thi4, Thiamine thiazole synthase, Methanococcus maripaludis

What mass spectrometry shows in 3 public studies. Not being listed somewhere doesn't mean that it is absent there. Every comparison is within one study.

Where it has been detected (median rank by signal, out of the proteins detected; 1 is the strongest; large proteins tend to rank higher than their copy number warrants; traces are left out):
* cultured cells  #350 of 730 (3 studies, 300 to 380)
* cultured cells (Methanococcus maripaludis with Desulfovibrio vulgaris)  #950 of 3000 (1 study)

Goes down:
* HR2 coculture sample 300 vs ancestral coculture — syntrophic coculture of Methanococcus maripaludis and Desulfovibrio vulgaris — 1.7× (n=5)
* HR2 coculture sample 1000 vs ancestral coculture — syntrophic coculture of Methanococcus maripaludis and Desulfovibrio vulgaris — 4× (n=5)